**fkbp4 (peptidylprolyl isomerase), Salmo salar**

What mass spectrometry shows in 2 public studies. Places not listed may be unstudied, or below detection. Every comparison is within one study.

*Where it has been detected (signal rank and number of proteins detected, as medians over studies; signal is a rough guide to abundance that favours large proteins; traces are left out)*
• pituitary gland; rank 350 of 9400 (1 study)
• telencephalon; rank 400 of 9700 (1 study)
• cerebellum; rank 410 of 9300 (1 study)
• optic tectum; rank 440 of 9400 (1 study)
• medulla oblongata; rank 450 of 9100 (1 study)
• skin mucus; rank 600 of 860 (1 study)